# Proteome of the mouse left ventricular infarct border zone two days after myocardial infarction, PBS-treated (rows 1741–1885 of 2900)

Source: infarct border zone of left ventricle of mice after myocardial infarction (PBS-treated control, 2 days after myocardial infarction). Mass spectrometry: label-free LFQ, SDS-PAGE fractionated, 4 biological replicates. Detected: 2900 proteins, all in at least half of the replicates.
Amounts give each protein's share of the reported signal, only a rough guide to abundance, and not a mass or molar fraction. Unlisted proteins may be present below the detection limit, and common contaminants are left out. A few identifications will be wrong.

{"gene_name": "Usp47", "protein_id": "Q8BY87", "description": "Ubiquitin carboxyl-terminal hydrolase 47", "abundance (ppm)": 5.4, "detected_in": "3/4"}
{"gene_name": "Ca4", "protein_id": "Q64444", "description": "Carbonic anhydrase 4", "abundance (ppm)": 5.4, "detected_in": "4/4"}
{"gene_name": "Fbln5", "protein_id": "Q9WVH9", "description": "Fibulin-5", "abundance (ppm)": 5.4, "detected_in": "4/4"}
{"gene_name": "Clptm1", "protein_id": "Q8VBZ3", "description": "Putative lipid scramblase CLPTM1", "abundance (ppm)": 5.3, "detected_in": "4/4"}
{"gene_name": "Hmgb3", "protein_id": "O54879", "description": "High mobility group protein B3", "abundance (ppm)": 5.3, "detected_in": "4/4"}
{"gene_name": "Mmgt1", "protein_id": "Q8K273", "description": "ER membrane protein complex subunit 5", "abundance (ppm)": 5.3, "detected_in": "4/4"}
{"gene_name": "Ndrg1", "protein_id": "Q62433", "description": "Protein NDRG1", "abundance (ppm)": 5.3, "detected_in": "4/4"}
{"gene_name": "Snx5", "protein_id": "Q9D8U8", "description": "Sorting nexin-5", "abundance (ppm)": 5.3, "detected_in": "4/4"}
{"gene_name": "Pex14", "protein_id": "Q9R0A0", "description": "Peroxisomal membrane protein PEX14", "abundance (ppm)": 5.3, "detected_in": "4/4"}
{"gene_name": "Fam234a", "protein_id": "Q8C0Z1", "description": "Protein FAM234A", "abundance (ppm)": 5.3, "detected_in": "4/4"}
{"gene_name": "Tax1bp3", "protein_id": "Q9DBG9", "description": "Tax1-binding protein 3", "abundance (ppm)": 5.3, "detected_in": "4/4"}
{"gene_name": "H1-5", "protein_id": "P43276", "description": "Histone H1.5", "abundance (ppm)": 5.2, "detected_in": "4/4"}
{"gene_name": "Ighg/Ighg2a", "protein_id": "P01863", "description": "Ig gamma-2A chain C region, A allele", "abundance (ppm)": 5.2, "detected_in": "4/4"}
{"gene_name": "Itga5", "protein_id": "P11688", "description": "Integrin alpha-5", "abundance (ppm)": 5.2, "detected_in": "4/4"}
{"gene_name": "Lnpk", "protein_id": "Q7TQ95", "description": "Endoplasmic reticulum junction formation protein lunapark", "abundance (ppm)": 5.2, "detected_in": "4/4"}
{"gene_name": "Tecrl", "protein_id": "Q8BFZ1", "description": "Trans-2,3-enoyl-CoA reductase-like", "abundance (ppm)": 5.2, "detected_in": "4/4"}
{"gene_name": "Stom", "protein_id": "P54116", "description": "Stomatin", "abundance (ppm)": 5.2, "detected_in": "4/4"}
{"gene_name": "Hmox1", "protein_id": "P14901", "description": "Heme oxygenase 1", "abundance (ppm)": 5.2, "detected_in": "4/4"}
{"gene_name": "Rbmxl1/Rbmx", "protein_id": "Q91VM5", "description": "RNA binding motif protein, X-linked-like-1", "abundance (ppm)": 5.2, "detected_in": "4/4"}
{"gene_name": "Parva", "protein_id": "Q9EPC1", "description": "Alpha-parvin", "abundance (ppm)": 5.2, "detected_in": "4/4"}
{"gene_name": "Ddx6", "protein_id": "P54823", "description": "Probable ATP-dependent RNA helicase DDX6", "abundance (ppm)": 5.2, "detected_in": "4/4"}
{"gene_name": "Ank3", "protein_id": "G5E8K5", "description": "Ankyrin-3", "abundance (ppm)": 5.2, "detected_in": "4/4"}
{"gene_name": "Sdhaf2", "protein_id": "Q8C6I2", "description": "Succinate dehydrogenase assembly factor 2, mitochondrial", "abundance (ppm)": 5.2, "detected_in": "4/4"}
{"gene_name": "Map3k20", "protein_id": "Q9ESL4", "description": "Mitogen-activated protein kinase kinase kinase 20", "abundance (ppm)": 5.1, "detected_in": "4/4"}
{"gene_name": "Isyna1", "protein_id": "Q9JHU9", "description": "Inositol-3-phosphate synthase 1", "abundance (ppm)": 5.1, "detected_in": "4/4"}
{"gene_name": "Timm17a", "protein_id": "Q9Z0V8", "description": "Mitochondrial import inner membrane translocase subunit Tim17-A", "abundance (ppm)": 5.1, "detected_in": "4/4"}
{"gene_name": "Ehbp1l1", "protein_id": "Q99MS7", "description": "EH domain-binding protein 1-like protein 1", "abundance (ppm)": 5.1, "detected_in": "4/4"}
{"gene_name": "Mrps21", "protein_id": "P58059", "description": "Small ribosomal subunit protein bS21m", "abundance (ppm)": 5.1, "detected_in": "4/4"}
{"gene_name": "2310061I04Rik", "protein_id": "B8JJ66", "description": "RIKEN cDNA 2310061I04 gene", "abundance (ppm)": 5.1, "detected_in": "4/4"}
{"gene_name": "Cd300lg", "protein_id": "Q1ERP8", "description": "CMRF35-like molecule 9", "abundance (ppm)": 5.1, "detected_in": "4/4"}
{"gene_name": "Serpinb1a", "protein_id": "Q9D154", "description": "Leukocyte elastase inhibitor A", "abundance (ppm)": 5.1, "detected_in": "4/4"}
{"gene_name": "Uba5", "protein_id": "Q8VE47", "description": "Ubiquitin-like modifier-activating enzyme 5", "abundance (ppm)": 5.1, "detected_in": "4/4"}
{"gene_name": "Eml1", "protein_id": "Q05BC3", "description": "Echinoderm microtubule-associated protein-like 1", "abundance (ppm)": 5, "detected_in": "4/4"}
{"gene_name": "Uqcc4", "protein_id": "Q6RUT7", "description": "Ubiquinol-cytochrome c reductase complex assembly factor 4", "abundance (ppm)": 5, "detected_in": "4/4"}
{"gene_name": "Tmem11", "protein_id": "Q8BK08", "description": "Transmembrane protein 11, mitochondrial", "abundance (ppm)": 5, "detected_in": "4/4"}
{"gene_name": "Gbp2", "protein_id": "Q9Z0E6", "description": "Guanylate-binding protein 2", "abundance (ppm)": 5, "detected_in": "3/4"}
{"gene_name": "Mrps6", "protein_id": "P58064", "description": "Small ribosomal subunit protein bS6m", "abundance (ppm)": 5, "detected_in": "4/4"}
{"gene_name": "Sf3a1", "protein_id": "Q8K4Z5", "description": "Splicing factor 3A subunit 1", "abundance (ppm)": 5, "detected_in": "4/4"}
{"gene_name": "Pfn2", "protein_id": "Q9JJV2", "description": "Profilin-2", "abundance (ppm)": 5, "detected_in": "4/4"}
{"gene_name": "Kif13b", "protein_id": "E9Q4K7", "description": "Kinesin-like protein", "abundance (ppm)": 5, "detected_in": "3/4"}
{"gene_name": "Tstd3", "protein_id": "Q9D0B5", "description": "Thiosulfate sulfurtransferase/rhodanese-like domain-containing protein 3", "abundance (ppm)": 5, "detected_in": "4/4"}
{"gene_name": "Tsn", "protein_id": "Q62348", "description": "Translin", "abundance (ppm)": 5, "detected_in": "3/4"}
{"gene_name": "Ufm1", "protein_id": "P61961", "description": "Ubiquitin-fold modifier 1", "abundance (ppm)": 5, "detected_in": "4/4"}
{"gene_name": "Tmed2", "protein_id": "Q9R0Q3", "description": "Transmembrane emp24 domain-containing protein 2", "abundance (ppm)": 5, "detected_in": "4/4"}
{"gene_name": "Vamp8", "protein_id": "O70404", "description": "Vesicle-associated membrane protein 8", "abundance (ppm)": 5, "detected_in": "4/4"}
{"gene_name": "Sec13", "protein_id": "Q9D1M0", "description": "Protein SEC13 homolog", "abundance (ppm)": 4.9, "detected_in": "4/4"}
{"gene_name": "Mrpl32", "protein_id": "Q9DCI9", "description": "Large ribosomal subunit protein bL32m", "abundance (ppm)": 4.9, "detected_in": "4/4"}
{"gene_name": "Thbs1", "protein_id": "P35441", "description": "Thrombospondin-1", "abundance (ppm)": 4.9, "detected_in": "3/4"}
{"gene_name": "Adh1", "protein_id": "P00329", "description": "Alcohol dehydrogenase 1", "abundance (ppm)": 4.9, "detected_in": "4/4"}
{"gene_name": "Pfdn2", "protein_id": "O70591", "description": "Prefoldin subunit 2", "abundance (ppm)": 4.9, "detected_in": "4/4"}
{"gene_name": "Nploc4", "protein_id": "P60670", "description": "Nuclear protein localization protein 4 homolog", "abundance (ppm)": 4.9, "detected_in": "4/4"}
{"gene_name": "Ccdc168", "protein_id": "F6VUT6", "description": "Coiled-coil domain containing 168", "abundance (ppm)": 4.9, "detected_in": "4/4"}
{"gene_name": "Mrps2", "protein_id": "Q924T2", "description": "Small ribosomal subunit protein uS2m", "abundance (ppm)": 4.9, "detected_in": "4/4"}
{"gene_name": "Vldlr", "protein_id": "P98156", "description": "Very low-density lipoprotein receptor", "abundance (ppm)": 4.9, "detected_in": "4/4"}
{"gene_name": "Eftud2", "protein_id": "O08810", "description": "116 kDa U5 small nuclear ribonucleoprotein component", "abundance (ppm)": 4.9, "detected_in": "4/4"}
{"gene_name": "Arpc1a", "protein_id": "Q9R0Q6", "description": "Actin-related protein 2/3 complex subunit 1A", "abundance (ppm)": 4.9, "detected_in": "4/4"}
{"gene_name": "Mycbp", "protein_id": "Q9EQS3", "description": "c-Myc-binding protein", "abundance (ppm)": 4.9, "detected_in": "4/4"}
{"gene_name": "Eif4e", "protein_id": "P63073", "description": "Eukaryotic translation initiation factor 4E", "abundance (ppm)": 4.9, "detected_in": "4/4"}
{"gene_name": "Prmt1", "protein_id": "Q9JIF0", "description": "Protein arginine N-methyltransferase 1", "abundance (ppm)": 4.9, "detected_in": "4/4"}
{"gene_name": "Vbp1", "protein_id": "P61759", "description": "Prefoldin subunit 3", "abundance (ppm)": 4.9, "detected_in": "4/4"}
{"gene_name": "Pon1", "protein_id": "P52430", "description": "Serum paraoxonase/arylesterase 1", "abundance (ppm)": 4.9, "detected_in": "4/4"}
{"gene_name": "Nmnat3", "protein_id": "Q99JR6", "description": "Nicotinamide/nicotinic acid mononucleotide adenylyltransferase 3", "abundance (ppm)": 4.8, "detected_in": "4/4"}
{"gene_name": "Mtfr1l", "protein_id": "Q9CWE0", "description": "Mitochondrial fission regulator 1-like", "abundance (ppm)": 4.8, "detected_in": "4/4"}
{"gene_name": "Sncg", "protein_id": "Q9Z0F7", "description": "Gamma-synuclein", "abundance (ppm)": 4.8, "detected_in": "4/4"}
{"gene_name": "Grcc10", "protein_id": "O35127", "description": "Protein C10", "abundance (ppm)": 4.8, "detected_in": "4/4"}
{"gene_name": "Eif4b", "protein_id": "Q8BGD9", "description": "Eukaryotic translation initiation factor 4B", "abundance (ppm)": 4.8, "detected_in": "4/4"}
{"gene_name": "Eif3k", "protein_id": "Q9DBZ5", "description": "Eukaryotic translation initiation factor 3 subunit K", "abundance (ppm)": 4.8, "detected_in": "4/4"}
{"gene_name": "Rbp7", "protein_id": "Q9EPC5", "description": "Retinoid-binding protein 7", "abundance (ppm)": 4.8, "detected_in": "4/4"}
{"gene_name": "Surf1", "protein_id": "P09925", "description": "Surfeit locus protein 1", "abundance (ppm)": 4.8, "detected_in": "4/4"}
{"gene_name": "Mrpl38", "protein_id": "Q8K2M0", "description": "Large ribosomal subunit protein mL38", "abundance (ppm)": 4.8, "detected_in": "4/4"}
{"gene_name": "Anp32e", "protein_id": "P97822", "description": "Acidic leucine-rich nuclear phosphoprotein 32 family member E", "abundance (ppm)": 4.8, "detected_in": "4/4"}
{"gene_name": "Cfi", "protein_id": "Q61129", "description": "Complement factor I", "abundance (ppm)": 4.8, "detected_in": "4/4"}
{"gene_name": "Ptrhd1", "protein_id": "D3Z4S3", "description": "Putative peptidyl-tRNA hydrolase PTRHD1", "abundance (ppm)": 4.8, "detected_in": "4/4"}
{"gene_name": "Mrpl14", "protein_id": "Q9D1I6", "description": "Large ribosomal subunit protein uL14m", "abundance (ppm)": 4.7, "detected_in": "4/4"}
{"gene_name": "Rnf114", "protein_id": "Q9ET26", "description": "E3 ubiquitin-protein ligase RNF114", "abundance (ppm)": 4.7, "detected_in": "4/4"}
{"gene_name": "Mrps35", "protein_id": "Q8BJZ4", "description": "Small ribosomal subunit protein mS35", "abundance (ppm)": 4.7, "detected_in": "4/4"}
{"gene_name": "Pm20d1", "protein_id": "Q8C165", "description": "N-fatty-acyl-amino acid synthase/hydrolase PM20D1", "abundance (ppm)": 4.7, "detected_in": "4/4"}
{"gene_name": "Tfg", "protein_id": "Q9Z1A1", "description": "TFG protein", "abundance (ppm)": 4.7, "detected_in": "4/4"}
{"gene_name": "Comtd1", "protein_id": "Q8BIG7", "description": "Catechol O-methyltransferase domain-containing protein 1", "abundance (ppm)": 4.7, "detected_in": "4/4"}
{"gene_name": "Ncstn", "protein_id": "P57716", "description": "Nicastrin", "abundance (ppm)": 4.7, "detected_in": "4/4"}
{"gene_name": "Sephs1", "protein_id": "Q8BH69", "description": "Selenide, water dikinase 1", "abundance (ppm)": 4.7, "detected_in": "4/4"}
{"gene_name": "Nucb1", "protein_id": "Q02819", "description": "Nucleobindin-1", "abundance (ppm)": 4.7, "detected_in": "4/4"}
{"gene_name": "Stag2", "protein_id": "O35638", "description": "Cohesin subunit SA-2", "abundance (ppm)": 4.7, "detected_in": "3/4"}
{"gene_name": "Ruvbl2", "protein_id": "Q9WTM5", "description": "RuvB-like 2", "abundance (ppm)": 4.7, "detected_in": "4/4"}
{"gene_name": "Hnrnpa0", "protein_id": "Q9CX86", "description": "Heterogeneous nuclear ribonucleoprotein A0", "abundance (ppm)": 4.7, "detected_in": "4/4"}
{"gene_name": "Afg3l1", "protein_id": "Q920A7", "description": "Mitochondrial inner membrane m-AAA protease component AFG3L1", "abundance (ppm)": 4.6, "detected_in": "4/4"}
{"gene_name": "Atp6v1e1", "protein_id": "P50518", "description": "V-type proton ATPase subunit E 1", "abundance (ppm)": 4.6, "detected_in": "4/4"}
{"gene_name": "Psmd9", "protein_id": "Q9CR00", "description": "26S proteasome non-ATPase regulatory subunit 9", "abundance (ppm)": 4.6, "detected_in": "4/4"}
{"gene_name": "Hmgcs2", "protein_id": "P54869", "description": "Hydroxymethylglutaryl-CoA synthase, mitochondrial", "abundance (ppm)": 4.6, "detected_in": "4/4"}
{"gene_name": "C8g", "protein_id": "Q8VCG4", "description": "Complement component C8 gamma chain", "abundance (ppm)": 4.6, "detected_in": "4/4"}
{"gene_name": "Col18a1", "protein_id": "P39061", "description": "Collagen alpha-1(XVIII) chain", "abundance (ppm)": 4.6, "detected_in": "4/4"}
{"gene_name": "Pak2", "protein_id": "Q8CIN4", "description": "Serine/threonine-protein kinase PAK 2", "abundance (ppm)": 4.6, "detected_in": "4/4"}
{"gene_name": "Arl1", "protein_id": "P61211", "description": "ADP-ribosylation factor-like protein 1", "abundance (ppm)": 4.6, "detected_in": "4/4"}
{"gene_name": "Psme4", "protein_id": "Q5SSW2", "description": "Proteasome activator complex subunit 4", "abundance (ppm)": 4.6, "detected_in": "4/4"}
{"gene_name": "Supv3l1", "protein_id": "Q80YD1", "description": "ATP-dependent RNA helicase SUPV3L1, mitochondrial", "abundance (ppm)": 4.6, "detected_in": "4/4"}
{"gene_name": "Man2c1", "protein_id": "Q91W89", "description": "Alpha-mannosidase 2C1", "abundance (ppm)": 4.5, "detected_in": "4/4"}
{"gene_name": "Mtch1", "protein_id": "Q791T5", "description": "Mitochondrial carrier homolog 1", "abundance (ppm)": 4.5, "detected_in": "4/4"}
{"gene_name": "Hnrnph2", "protein_id": "P70333", "description": "Heterogeneous nuclear ribonucleoprotein H2", "abundance (ppm)": 4.5, "detected_in": "4/4"}
{"gene_name": "Ap2m1", "protein_id": "P84091", "description": "AP-2 complex subunit mu", "abundance (ppm)": 4.5, "detected_in": "3/4"}
{"gene_name": "Ube2b", "protein_id": "P63147", "description": "Ubiquitin-conjugating enzyme E2 B", "abundance (ppm)": 4.5, "detected_in": "4/4"}
{"gene_name": "Slc25a46", "protein_id": "Q9CQS4", "description": "Mitochondrial outer membrane protein SLC25A46", "abundance (ppm)": 4.5, "detected_in": "4/4"}
{"gene_name": "Ttc19", "protein_id": "Q8CC21", "description": "Tetratricopeptide repeat protein 19, mitochondrial", "abundance (ppm)": 4.5, "detected_in": "4/4"}
{"gene_name": "Emc2", "protein_id": "Q9CRD2", "description": "ER membrane protein complex subunit 2", "abundance (ppm)": 4.5, "detected_in": "4/4"}
{"gene_name": "Tm9sf2", "protein_id": "P58021", "description": "Transmembrane 9 superfamily member 2", "abundance (ppm)": 4.5, "detected_in": "4/4"}
{"gene_name": "Pycard", "protein_id": "Q9EPB4", "description": "Apoptosis-associated speck-like protein containing a CARD", "abundance (ppm)": 4.5, "detected_in": "4/4"}
{"gene_name": "Mpv17", "protein_id": "P19258", "description": "Mitochondrial inner membrane protein Mpv17", "abundance (ppm)": 4.5, "detected_in": "4/4"}
{"gene_name": "Rabggta", "protein_id": "Q9JHK4", "description": "Geranylgeranyl transferase type-2 subunit alpha", "abundance (ppm)": 4.5, "detected_in": "4/4"}
{"gene_name": "Metap2", "protein_id": "O08663", "description": "Methionine aminopeptidase 2", "abundance (ppm)": 4.4, "detected_in": "3/4"}
{"gene_name": "Kcnj11", "protein_id": "Q61743", "description": "ATP-sensitive inward rectifier potassium channel 11", "abundance (ppm)": 4.4, "detected_in": "4/4"}
{"gene_name": "Eif5", "protein_id": "P59325", "description": "Eukaryotic translation initiation factor 5", "abundance (ppm)": 4.4, "detected_in": "4/4"}
{"gene_name": "Timm29", "protein_id": "Q8BGX2", "description": "Mitochondrial import inner membrane translocase subunit Tim29", "abundance (ppm)": 4.4, "detected_in": "4/4"}
{"gene_name": "Ahnak2", "protein_id": "F7DBB3", "description": "", "abundance (ppm)": 4.4, "detected_in": "4/4"}
{"gene_name": "Sirt2", "protein_id": "Q8VDQ8", "description": "NAD-dependent protein deacetylase sirtuin-2", "abundance (ppm)": 4.4, "detected_in": "4/4"}
{"gene_name": "Ptpmt1", "protein_id": "Q66GT5", "description": "Phosphatidylglycerophosphatase and protein-tyrosine phosphatase 1", "abundance (ppm)": 4.4, "detected_in": "4/4"}
{"gene_name": "Nudt21", "protein_id": "Q9CQF3", "description": "Cleavage and polyadenylation specificity factor subunit 5", "abundance (ppm)": 4.4, "detected_in": "4/4"}
{"gene_name": "Ddx19a", "protein_id": "Q61655", "description": "ATP-dependent RNA helicase DDX19A", "abundance (ppm)": 4.4, "detected_in": "4/4"}
{"gene_name": "Abhd1", "protein_id": "Q9QZC8", "description": "Protein ABHD1", "abundance (ppm)": 4.4, "detected_in": "4/4"}
{"gene_name": "F12", "protein_id": "Q80YC5", "description": "Coagulation factor XII", "abundance (ppm)": 4.4, "detected_in": "4/4"}
{"gene_name": "Erc1", "protein_id": "Q99MI1", "description": "ELKS/Rab6-interacting/CAST family member 1", "abundance (ppm)": 4.4, "detected_in": "3/4"}
{"gene_name": "Ppcs", "protein_id": "Q8VDG5", "description": "Phosphopantothenate--cysteine ligase", "abundance (ppm)": 4.3, "detected_in": "4/4"}
{"gene_name": "Msrb3", "protein_id": "Q8BU85", "description": "Methionine-R-sulfoxide reductase B3, mitochondrial", "abundance (ppm)": 4.3, "detected_in": "4/4"}
{"gene_name": "Sec31a", "protein_id": "Q3UPL0", "description": "Protein transport protein Sec31A", "abundance (ppm)": 4.3, "detected_in": "4/4"}
{"gene_name": "Pfdn5", "protein_id": "Q9WU28", "description": "Prefoldin subunit 5", "abundance (ppm)": 4.3, "detected_in": "4/4"}
{"gene_name": "Snrpe", "protein_id": "P62305", "description": "Small nuclear ribonucleoprotein E", "abundance (ppm)": 4.3, "detected_in": "4/4"}
{"gene_name": "Atpaf1", "protein_id": "Q811I0", "description": "ATP synthase mitochondrial F1 complex assembly factor 1", "abundance (ppm)": 4.3, "detected_in": "4/4"}
{"gene_name": "Mlec", "protein_id": "Q6ZQI3", "description": "Malectin", "abundance (ppm)": 4.3, "detected_in": "4/4"}
{"gene_name": "Ykt6", "protein_id": "Q9CQW1", "description": "Synaptobrevin homolog YKT6", "abundance (ppm)": 4.3, "detected_in": "4/4"}
{"gene_name": "Dut", "protein_id": "Q9CQ43", "description": "Deoxyuridine 5'-triphosphate nucleotidohydrolase", "abundance (ppm)": 4.3, "detected_in": "4/4"}
{"gene_name": "Serpinb9", "protein_id": "O08797", "description": "Leukocyte elastase inhibitor", "abundance (ppm)": 4.3, "detected_in": "4/4"}
{"gene_name": "Tars3", "protein_id": "Q8BLY2", "description": "Threonine--tRNA ligase 2, cytoplasmic", "abundance (ppm)": 4.3, "detected_in": "2/4"}
{"gene_name": "Rftn1", "protein_id": "Q6A0D4", "description": "Raftlin", "abundance (ppm)": 4.3, "detected_in": "4/4"}
{"gene_name": "Sf3b1", "protein_id": "Q99NB9", "description": "Splicing factor 3B subunit 1", "abundance (ppm)": 4.3, "detected_in": "4/4"}
{"gene_name": "Dcun1d2", "protein_id": "Q8BZJ7", "description": "DCN1-like protein 2", "abundance (ppm)": 4.3, "detected_in": "4/4"}
{"gene_name": "Ppp1r14c", "protein_id": "Q8R4S0", "description": "Protein phosphatase 1 regulatory subunit 14C", "abundance (ppm)": 4.2, "detected_in": "4/4"}
{"gene_name": "Mrps14", "protein_id": "Q9CR88", "description": "Small ribosomal subunit protein uS14m", "abundance (ppm)": 4.2, "detected_in": "4/4"}
{"gene_name": "Coro1b", "protein_id": "Q9WUM3", "description": "Coronin-1B", "abundance (ppm)": 4.2, "detected_in": "4/4"}
{"gene_name": "Ilf2", "protein_id": "Q9CXY6", "description": "Interleukin enhancer-binding factor 2", "abundance (ppm)": 4.2, "detected_in": "4/4"}
{"gene_name": "Lsm3", "protein_id": "P62311", "description": "U6 snRNA-associated Sm-like protein LSm3", "abundance (ppm)": 4.2, "detected_in": "4/4"}
{"gene_name": "Atp6v1g1", "protein_id": "Q9CR51", "description": "V-type proton ATPase subunit G 1", "abundance (ppm)": 4.2, "detected_in": "4/4"}
{"gene_name": "Pex19", "protein_id": "Q8VCI5", "description": "Peroxisomal biogenesis factor 19", "abundance (ppm)": 4.2, "detected_in": "4/4"}
{"gene_name": "Smtn", "protein_id": "D3YVS1", "description": "", "abundance (ppm)": 4.2, "detected_in": "4/4"}
{"gene_name": "Rbp1", "protein_id": "Q00915", "description": "Retinol-binding protein 1", "abundance (ppm)": 4.2, "detected_in": "4/4"}
{"gene_name": "Map1lc3b", "protein_id": "Q9CQV6", "description": "Microtubule-associated protein 1 light chain 3 beta", "abundance (ppm)": 4.2, "detected_in": "4/4"}
{"gene_name": "Ctnna2", "protein_id": "Q61301", "description": "Catenin alpha-2", "abundance (ppm)": 4.2, "detected_in": "3/4"}
{"gene_name": "Entpd2", "protein_id": "O55026", "description": "Ectonucleoside triphosphate diphosphohydrolase 2", "abundance (ppm)": 4.2, "detected_in": "4/4"}